ECHDC1 (Ethylmalonyl-CoA decarboxylase) in Homo sapiens (entries 1 to 287 of 863)

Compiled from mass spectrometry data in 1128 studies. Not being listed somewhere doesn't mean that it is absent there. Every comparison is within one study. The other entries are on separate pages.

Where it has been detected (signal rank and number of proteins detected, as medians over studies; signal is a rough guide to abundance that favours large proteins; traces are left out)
• adipocytes; #330 of 3700 (2 studies, 260 to 400)
• gastric tumor tissue immune cells; #220 of 1600 (1 study)
• SW1463 cells; #570 of 8600 (1 study)
• 2-cell embryo; #480 of 6100 (1 study)
• lung airway cells; #270 of 1500 (1 study)
• germinal vesicle oocytes; #550 of 6000 (1 study)
• SK-MEL-2 cells; #600 of 6600 (1 study)
• kidney tubulointerstitium; #640 of 6800 (1 study)
• colon cancer cells; #670 of 6100 (1 study)
• exocrine pancreas; #760 of 5800 (2 studies, 700 to 820)
• brown adipocytes; #560 of 3100 (1 study)
• epithelium overlying fibroblastic foci; #520 of 2500 (1 study)
• rectal cancer; #680 of 4000 (1 study)
• iPSC-derived astrocytes (Homo sapiens with JC polyomavirus); #940 of 7600 (1 study)
• leukemic stem/progenitor cells; #960 of 7800 (1 study)
• bronchoalveolar lavage fluid; #740 of 4600 (1 study)
• RC-K8 cells; #980 of 7800 (1 study)
• honeycomb cyst airway; #660 of 3500 (1 study)
• hair shaft; #230 of 440 (2 studies, 220 to 250)
• blastocyst; #880 of 5800 (1 study)
• bile; #530 of 2000 (2 studies, 330 to 730)
• EOL-1 cells; #900 of 5900 (1 study)
• jejunal enteroids; #1000 of 6700 (1 study)
• colon goblet cells; #1000 of 6800 (1 study)
• retinal pigment epithelium; #1100 of 7100 (1 study)
• primary hepatocytes; #880 of 4900 (3 studies, 750 to 900)
• subcutaneous adipose tissue; #700 of 3100 (4 studies, 400 to 870)
• naive B cells; #720 of 3300 (2 studies, 540 to 910)
• liver; #870 of 4700 (20 studies, middle half 750 to 1100)
• MEG-01 cells; #1100 of 7300 (2 studies, 980 to 1200)
• patient-derived tumoroids; #1000 of 6600 (1 study)
• HEK293T cells (Homo sapiens with Severe acute respiratory syndrome coronavirus 2); #920 of 5200 (1 study)
• Hep3B2.1-7 cells; #1100 of 6600 (1 study)
• kidney cortex; #900 of 4600 (2 studies, 570 to 1200)
• KM12SM cells; #1100 of 6700 (1 study)
• kidney; #720 of 3000 (9 studies, middle half 680 to 760)
• AML cells; #1000 of 5800 (4 studies, 640 to 1300)
• jejunal enterocytes; #1100 of 6200 (1 study)
• MOLM-13 cells; #960 of 4800 (4 studies, 780 to 1200)
• visceral adipose tissue; #660 of 2300 (3 studies, 530 to 1200)
• kidney tubules; #980 of 5000 (1 study)
• hepatocytes; #830 of 3500 (7 studies, 530 to 1500)
• Hs68 cells; #480 of 1200 (1 study)
• oocytes; #620 of 1900 (1 study)
• WM239A cells; #1200 of 7200 (1 study)
• mammary xenograft tumor (Homo sapiens with Mus musculus); #1300 of 8300 (1 study)
• blood; #670 of 2200 (2 studies, 650 to 680)
• occipital artery; #930 of 4200 (1 study)
• Huh1 cells; #1100 of 5900 (2 studies, 950 to 1300)
• EGI-1 cells; #1100 of 5800 (1 study)
• brainstem; #920 of 4000 (1 study)
• thoracic aorta; #1200 of 6800 (1 study)
• microglia; #1200 of 7200 (1 study)
• gastric tumor tissue; #560 of 1500 (1 study)
• iPSC-derived microglia; #1000 of 4800 (4 studies, 730 to 2000)
• myocardium; #790 of 2800 (1 study)
• transplanted colon organoids; #1000 of 4700 (1 study)
• dental pulp stem cells; #980 of 4400 (1 study)
• lung alveoli; #610 of 1700 (1 study)
• K029A cells; #1200 of 6300 (1 study)
• SNU-387 cells; #1200 of 6300 (2 studies, 1100 to 1300)
• MelJuSo cells; #1200 of 6700 (1 study)
• organotypic epidermis; #1200 of 6700 (1 study)
• white matter; #860 of 3100 (4 studies, 750 to 1700)
• induced neurons; #1400 of 7600 (3 studies, 820 to 2800)
• jejunal mucosa; #1300 of 6400 (1 study)
• naive T cells; #1200 of 5400 (1 study)
• small airway; #810 of 2600 (1 study)
• HL-60 cells; #980 of 3800 (5 studies, 790 to 1700)
• UPMM2 cells; #870 of 3000 (1 study)
• vertebra; #1200 of 5700 (1 study)
• differentiated neural progenitor cells; #1200 of 5900 (1 study)
• mobilized peripheral blood CD34+ cells; #1500 of 8300 (1 study)
• left ventricle; #1100 of 5000 (5 studies, 1000 to 2500)
• ABC-1 cells; #930 of 3300 (1 study)
• lung; #1100 of 4600 (6 studies, 900 to 1800)
• tubulointerstitium; #580 of 1300 (1 study)
• B cells; #870 of 2900 (3 studies, 640 to 1900)
• hepatocyte spheroids; #920 of 3200 (3 studies, 780 to 1100)
• differentiated neurons; #920 of 3200 (1 study)
• CD3+ T cells; #900 of 3100 (1 study)
• soleus muscle; #1100 of 4700 (2 studies, 1000 to 1200)
• MDA-MB-436 cells; #660 of 1600 (1 study)
• AGS cells; #1200 of 5300 (3 studies, 1100 to 1500)
• heart left ventricle; #1100 of 4300 (4 studies, 770 to 1600)
• SK-MEL-28 cells; #1700 of 11000 (1 study)
• dermal interstitial fluid; #590 of 1300 (1 study)
• memory T cells; #1200 of 5500 (1 study)
• AML blasts; #1300 of 5800 (2 studies, 380 to 2100)
• skin organoid epidermis; #1400 of 7100 (1 study)
• Purkinje cells; #970 of 3400 (1 study)
• EA.hy926 cells; #1500 of 7900 (2 studies, 1300 to 1600)
• left atrium; #1200 of 5300 (1 study)
• MV4-11 cells; #1400 of 6700 (5 studies, 980 to 1500)
• gastric tumor stroma; #660 of 1500 (1 study)
• SW620 cells; #1400 of 6700 (4 studies, 1300 to 2700)
• PSN1 cells; #1600 of 8900 (1 study)
• KM12C cells; #1400 of 6800 (1 study)
• right ventricle myocardium; #870 of 2600 (1 study)
• SNU-C5 cells (Homo sapiens with Escherichia coli); #1600 of 9100 (1 study)
• MM6 cells; #1300 of 5900 (1 study)
• CD4+ T cells; #1500 of 7700 (3 studies, 960 to 1900)
• Kasumi-1 cells; #1200 of 5000 (2 studies, 720 to 1700)
• iPSC-derived endothelial cells; #1400 of 6700 (1 study)
• neuroepithelial stem cells; #980 of 3200 (1 study)
• RERF-LC-KJ cells; #990 of 3300 (1 study)
• UT-7 cells; #1300 of 5900 (1 study)
• cultured adipocytes; #1300 of 6000 (1 study)
• RMG-1 cells; #880 of 2500 (1 study)
• cultured breast cell line; #1500 of 6900 (1 study)
• 1321N1 cells; #1800 of 11000 (1 study)
• conventional CD4+ T cells; #960 of 3000 (1 study)
• KM12L4a cells; #1300 of 5600 (1 study)
• MOLT-4 cells; #1300 of 5600 (2 studies, 1200 to 1400)
• cancer-associated fibroblasts; #1400 of 6700 (2 studies, 1300 to 1500)
• Panc-1 cells; #1300 of 5600 (8 studies, middle half 1200 to 1400)
• CD4+CCR6+ T cells; #1300 of 5000 (1 study)
• GSC456 glioblastoma stem cells; #1500 of 7000 (1 study)
• SNU-423 cells; #1400 of 6600 (1 study)
• SNU-C5 cells; #1600 of 8000 (1 study)
• synovial fibroblasts; #1400 of 6000 (1 study)
• peripheral blood mononuclear cells; #1400 of 5900 (5 studies, 1000 to 1900)
• intermediate monocytes; #1200 of 4100 (1 study)
• liver spheroids; #1400 of 5900 (1 study)
• skin tumor; #1500 of 6500 (1 study)
• HEK293 Flp-In cells; #1700 of 8400 (1 study)
• skull; #1200 of 4200 (2 studies, 1000 to 1300)
• PLB-985 cells; #1400 of 5900 (1 study)
• CHLA-266 cells; #950 of 2700 (1 study)
• chronic lymphocytic leukemia cells; #1100 of 3800 (3 studies, 890 to 1100)
• HepaRG cells; #860 of 2200 (3 studies, 800 to 1100)
• cholangiocytes; #1600 of 7500 (1 study)
• H1299 cells; #1600 of 7300 (3 studies, 1500 to 2400)
• UM-UC-3 cells; #1200 of 4100 (2 studies, 1100 to 1300)
• OCI-AML2 cells; #1400 of 6100 (1 study)
• hTERT RPE-1 cells; #1600 of 7100 (3 studies, 1500 to 2000)
• liver metastasis; #1600 of 7000 (1 study)
• breast; #1200 of 4200 (4 studies, 620 to 1300)
• olfactory bulb; #1000 of 3000 (2 studies, 940 to 1100)
• MCF10A cells; #1400 of 5600 (9 studies, middle half 1300 to 1600)
• NCI-H929 cells; #1800 of 8500 (1 study)
• THP-1 macrophages; #1300 of 4900 (7 studies, 470 to 2100)
• skeletal muscle fibers; #1000 of 2800 (2 studies, 950 to 1100)
• VL-17A cells; #1500 of 6100 (1 study)
• SGBS preadipocytes; #980 of 2600 (1 study)
• thyroid gland; #1200 of 4000 (3 studies, 530 to 1800)
• Flp-In T-REx 293 cells; #1800 of 8300 (1 study)
• fibroblastic foci; #1000 of 2700 (1 study)
• regulatory T cells; #1100 of 3100 (1 study)
• heart; #1100 of 3500 (4 studies, 620 to 1900)
• colorectal cancer organoids; #1300 of 4600 (4 studies, 760 to 2100)
• trigeminal ganglion; #930 of 2300 (1 study)
• Mono-Mac-6 cells; #1500 of 6000 (1 study)
• synovial membrane; #1600 of 7000 (1 study)
• A673 cells; #1500 of 5900 (2 studies, 1400 to 1600)
• intestinal organoid monolayers (Homo sapiens with microbial community); #1600 of 6300 (1 study)
• right atrium; #1400 of 5200 (2 studies, 1200 to 1700)
• dermal microvascular endothelial cells; #1600 of 6700 (2 studies)
• HEL92.1.7 cells; #1500 of 5800 (1 study)
• colon organoids; #1100 of 3300 (3 studies, 890 to 1500)
• OCI-Ly1 cells; #1800 of 7900 (1 study)
• iPSC-derived macrophages; #1300 of 4500 (4 studies, 910 to 1800)
• THP-1 cells; #1400 of 4600 (18 studies, middle half 1100 to 1700)
• SKM-1 cells; #1500 of 6000 (1 study)
• motor cortex; #1100 of 3000 (1 study)
• tear fluid; #1000 of 2700 (6 studies, 520 to 1300)
• DLD-1 cells; #1300 of 4200 (8 studies, middle half 1200 to 1400)
• exocrine pancreas parenchyma; #1500 of 5900 (1 study)
• aortic smooth muscle cells; #1500 of 5300 (1 study)
• RKO cells; #1500 of 5200 (9 studies, middle half 1200 to 1600)
• U-87 MG cells; #1800 of 7900 (2 studies, 1400 to 2200)
• testis; #1500 of 5700 (1 study)
• iPSC-derived cardiomyocytes; #1600 of 6100 (6 studies, 940 to 3600)
• temporal artery; #1300 of 4200 (1 study)
• pancreas; #1400 of 4500 (5 studies, 540 to 1600)
• LS180 cells; #2100 of 11000 (1 study)
• skin; #1200 of 3400 (9 studies, middle half 1100 to 1800)
• medulla oblongata; #1100 of 2900 (1 study)
• U937 cells; #1600 of 5800 (5 studies, 1000 to 2300)
• MDA-MB-468 cells; #1600 of 6200 (4 studies, 1100 to 1800)
• lymph node perfusate; #800 of 1500 (1 study)
• mammary gland; #640 of 950 (1 study)
• HCT116 cells; #1500 of 5300 (33 studies, middle half 1400 to 1800)
• OCI-AML5 cells; #1600 of 5900 (1 study)
• monocyte-derived macrophages; #1400 of 4300 (9 studies, middle half 1200 to 2000)
• CD8+ T cells; #1100 of 2600 (3 studies, 940 to 1800)
• HCT-15 cells; #1600 of 5900 (2 studies, 930 to 2300)
• U1 cells (Homo sapiens with Human immunodeficiency virus 1); #1700 of 6400 (1 study)
• placenta barrier model; #1800 of 7000 (1 study)
• perirhinal cortex; #1500 of 4900 (1 study)
• Caco-2 cells; #1500 of 5200 (5 studies, 560 to 2600)
• pancreatic tumor; #1900 of 8200 (2 studies)
• ARPE-19 cells; #1700 of 6600 (2 studies, 1500 to 2000)
• skeletal muscle myotubes; #1200 of 3400 (2 studies, 730 to 1800)
• SK-OV-3 cells; #1400 of 4400 (4 studies, 1300 to 2300)
• pelvis; #1600 of 5400 (1 study)
• LS174T cells; #1500 of 4700 (2 studies, 1400 to 1600)
• left ventricle myocardium; #1100 of 2700 (2 studies, 810 to 1500)
• iPSC-derived astrocytes; #1800 of 6800 (4 studies, 1300 to 2200)
• pericytes; #1700 of 6500 (1 study)
• vertebra bone marrow; #1600 of 5400 (1 study)
• SW1710 cells; #1100 of 2500 (1 study)
• HMy2.C1R cells; #1900 of 7700 (1 study)
• WaGa cells (Homo sapiens with Merkel cell polyomavirus); #1400 of 4200 (1 study)
• peripheral blood AML blasts; #1600 of 5500 (1 study)
• gingival crevicular fluid (Homo sapiens with microbial community); #1100 of 2500 (1 study)
• T cells; #1300 of 3700 (7 studies, 1100 to 2000)
• alveoli; #820 of 1400 (1 study)
• HEL cells; #1600 of 5500 (1 study)
• bone marrow mesenchymal stromal cells; #1500 of 4800 (2 studies, 1500 to 1600)
• intervertebral disc; #820 of 1400 (1 study)
• mitral valve; #1200 of 3000 (1 study)
• cerebral cortex; #1600 of 5500 (5 studies, 920 to 2300)
• kidney tubular epithelial cells; #2100 of 9200 (1 study)
• ovarian clear cell carcinoma cells; #1700 of 6100 (1 study)
• HT-29 cells; #1900 of 7500 (5 studies, 1700 to 2300)
• anterior lens capsule; #1600 of 5500 (1 study)
• monocytes; #1200 of 2900 (4 studies, 900 to 1700)
• frontal cortex; #1400 of 4100 (3 studies, 1300 to 2300)
• epidermis; #1100 of 2200 (2 studies, 890 to 1200)
• lymphoma cell lines; #2100 of 9100 (1 study)
• colon; #1500 of 4300 (6 studies, 1300 to 1900)
• U251 cells; #1700 of 5400 (3 studies, 1500 to 2100)
• duodenum; #870 of 1500 (1 study)
• BE(2)-C cells; #1900 of 7400 (1 study)
• gingival fibroblasts (Homo sapiens with Human alphaherpesvirus 1); #1600 of 5200 (1 study)
• enteroids; #1800 of 6300 (1 study)
• foreskin fibroblasts; #1900 of 7200 (1 study)
• Jurkat cells; #1700 of 5900 (18 studies, middle half 1300 to 2100)
• KURAMOCHI cells; #1600 of 5100 (1 study)
• LUHMES cells; #1600 of 4700 (2 studies, 1100 to 2000)
• colorectal tumor; #1400 of 4000 (5 studies, 1300 to 2300)
• DU145 cells; #1800 of 6200 (2 studies, 1400 to 2200)
• skull bone marrow; #1500 of 4300 (1 study)
• HPNE cells; #1600 of 4900 (1 study)
• meningioma; #1100 of 2100 (1 study)
• PL-21 cells; #1700 of 5700 (1 study)
• keratinocytes; #1400 of 4000 (5 studies, 1000 to 2800)
• peripheral blood leukemia cells; #1700 of 5600 (3 studies, 1700 to 1800)
• Huh7 cells (Homo sapiens with Severe acute respiratory syndrome coronavirus 2); #1800 of 5900 (2 studies, 1200 to 2300)
• glioblastoma tumor; #1300 of 3100 (1 study)
• colon mucosa; #1400 of 3700 (4 studies, 1200 to 1700)
• neural stem cells; #2100 of 8400 (2 studies, 2000 to 2200)
• pancreatic islets; #1600 of 4700 (3 studies, 1400 to 2400)
• BT12 cells; #1100 of 2400 (1 study)
• HepG2 cells; #1800 of 5800 (21 studies, middle half 1500 to 2200)
• dermal fibroblasts; #1700 of 5700 (9 studies, middle half 1600 to 2200)
• kidney organoids; #1500 of 4200 (1 study)
• pericytes (Homo sapiens with Human immunodeficiency virus 1 with Severe acute respiratory syndrome coronavirus 2); #1900 of 6500 (1 study)
• SKOV3-IP1 cells; #1800 of 6300 (1 study)
• melanoma; #2000 of 7300 (3 studies, 950 to 3300)
• iPSC-derived retinal pigment epithelium; #2000 of 7600 (1 study)
• Caco-2 cells (Homo sapiens with Severe acute respiratory syndrome coronavirus 2); #1700 of 5100 (4 studies, 1300 to 2000)
• C3A cells; #1400 of 3400 (1 study)
• OCI-AML3 cells; #1700 of 5100 (2 studies, 1600 to 1700)
• HFFF-TERT fibroblasts (Homo sapiens with human cytomegalovirus); #1800 of 5800 (1 study)
• colon submucosa/wall; #1300 of 3000 (1 study)
• prostate cancer organoids; #2000 of 7100 (1 study)
• lymphoblastoid cells; #1400 of 3600 (2 studies, 1000 to 1800)
• GAMG cells; #2000 of 7000 (2 studies, 1200 to 2700)
• JHOC-5 cells; #2000 of 6900 (2 studies, 1900 to 2000)
• HepAD38 cells; #1600 of 4400 (1 study)
• NB4 cells; #1700 of 4900 (2 studies, 1200 to 2100)
• glioblastoma cells; #1700 of 5000 (6 studies, 1100 to 4900)
• SIG-M5 cells; #1800 of 5800 (1 study)
• brain; #1600 of 4700 (5 studies, 930 to 2300)
• induced regulatory T cells; #1400 of 3500 (1 study)
• premotor cortex; #1400 of 3700 (1 study)
• ReN-derived astrocytes; #1200 of 2300 (1 study)
• myospheres; #1200 of 2500 (1 study)
• RS4;11 cells; #1800 of 5800 (1 study)
• monocytes (Homo sapiens with Zika virus); #1300 of 2800 (1 study)
• hematopoietic stem cells; #1400 of 3500 (1 study)
• mature scar; #900 of 1400 (1 study)
• pericytes (Homo sapiens with Severe acute respiratory syndrome coronavirus 2); #1900 of 6500 (1 study)
• bone marrow; #1500 of 3800 (2 studies, 1300 to 1700)
• OVCAR-8 cells; #1900 of 6300 (2 studies, 720 to 3100)
• ES-2 cells; #1700 of 4800 (1 study)
• peripheral blood leukocytes; #1500 of 4100 (1 study)
• adipose tissue mast cells; #1300 of 3000 (1 study)
• placenta; #970 of 1600 (1 study)
• dorsolateral prefrontal cortex; #1300 of 2800 (1 study)
• BEAS-2B cells; #1800 of 5100 (2 studies, 1500 to 2000)
• THP-1 cells (Homo sapiens with Semliki Forest virus); #1700 of 4900 (1 study)
• Flp-In 293 cells; #2100 of 7700 (1 study)
• KG-1a cells; #1900 of 6000 (1 study)
• lung tumor; #1800 of 5700 (4 studies, 1500 to 2000)